# BIP – Endoplasmic reticulum chaperone BIP, Plasmodium falciparum

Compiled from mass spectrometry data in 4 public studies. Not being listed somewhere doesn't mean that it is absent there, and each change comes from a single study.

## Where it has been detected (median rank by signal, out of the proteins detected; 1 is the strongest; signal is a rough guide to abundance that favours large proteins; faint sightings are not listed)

• cultured cells; rank 4 of 440 (1 study)
• ookinetes; rank 21 of 1400 (1 study)

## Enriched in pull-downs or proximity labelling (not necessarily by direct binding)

• PF3D7_1225200-GFP pull-down vs control beads, in GFP-trap pull-downs from nuclear extract of mixed-stage asexual Plasmodium falciparum 3D7 parasites: 2.6-fold (n=4)
• Pfs230-FLAG pull-down vs wild-type (untagged) pull-down, in anti-FLAG pull-downs from stage V gametocytes of Plasmodium falciparum NF54/iGP2: 12-fold (n=3)